CHCHD3 MICOS complex subunit in Canis lupus

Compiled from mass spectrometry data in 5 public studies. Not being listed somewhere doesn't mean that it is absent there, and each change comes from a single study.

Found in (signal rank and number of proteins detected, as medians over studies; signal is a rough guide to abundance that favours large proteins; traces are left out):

  mammary tumor  rank 440 of 2000 (1 study)
  MDCK cells (Canis lupus familiaris with Influenza A virus)  rank 410 of 1300 (1 study)
  SI-6 cells (Canis lupus familiaris with Influenza A virus)  rank 440 of 1300 (1 study)
  endothelial colony-forming cells  rank 1300 of 7200 (1 study)

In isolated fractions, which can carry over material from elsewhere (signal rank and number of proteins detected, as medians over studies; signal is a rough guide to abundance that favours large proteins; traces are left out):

  proximal colon, mucus  rank 830 of 3200 (1 study)
  jejunum, mucus  rank 930 of 3500 (1 study)

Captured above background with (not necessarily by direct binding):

  claudin 10b pull-down vs GFP alone [anti-GFP pull-downs from MDCK-C7 cells expressing tagged human claudins or GFP]: 5.7× (n=4)
  claudin 12 pull-down vs GFP alone [anti-GFP pull-downs from MDCK-C7 cells expressing tagged human claudins or GFP]: 3.8× (n=4)
  claudin 14 pull-down vs GFP alone [anti-GFP pull-downs from MDCK-C7 cells expressing tagged human claudins or GFP]: 2.1× (n=4)
  claudin 15 pull-down vs GFP alone [anti-GFP pull-downs from MDCK-C7 cells expressing tagged human claudins or GFP]: 3.7× (n=4); this study has 3 more such comparisons